## TCEA1 – Transcription elongation factor, Equus caballus

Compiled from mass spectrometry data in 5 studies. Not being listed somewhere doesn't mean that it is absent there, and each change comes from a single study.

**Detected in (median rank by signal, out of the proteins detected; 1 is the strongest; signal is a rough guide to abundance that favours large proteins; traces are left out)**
articular cartilage [rank 870 of 3000 (1 study)]
myofibroblasts [rank 1100 of 3200 (1 study)]
endometrium [rank 1000 of 2000 (1 study)]
superficial digital flexor tendon [rank 1800 of 4600 (1 study)]
common digital extensor tendon [rank 1900 of 3800 (1 study)]
deep digital flexor tendon [rank 2000 of 3900 (1 study)]
left atrium [rank 2500 of 4500 (1 study)]
right ventricle [rank 2700 of 4600 (1 study)]
right atrium [rank 2800 of 4800 (1 study)]
left ventricle [rank 2800 of 4500 (1 study)]